Title: SUVH1 Histone-lysine N-methyltransferase, H3 lysine-9 specific SUVH1, Arabidopsis thaliana

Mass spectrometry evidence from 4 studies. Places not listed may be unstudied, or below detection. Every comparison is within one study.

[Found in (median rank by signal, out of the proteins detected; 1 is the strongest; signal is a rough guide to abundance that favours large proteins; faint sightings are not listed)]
• seed  no. 5300 of 7800 (1 study)

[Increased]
• Arabidopsis thaliana Col-0 plants; nitrogen starvation vs control with nitrogen: 2.2-fold (n=4)
• Arabidopsis thaliana plants; nitrogen starvation vs control with nitrogen, in atg5 knockout: 2.2-fold (n=4)

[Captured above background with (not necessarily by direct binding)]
• biotin-labelled streptavidin pull-downs from transgenic Arabidopsis thaliana seedlings expressing nuclear TurboID-YFP; histone H2B-TurboID pull-down vs nuclear TurboID-YFP control: 3.1-fold (n=3)
• GFP-trap pull-downs from nuclei of Arabidopsis thaliana shoot tissue; CHR4 pull-down vs YFP alone: 4-fold (n=3)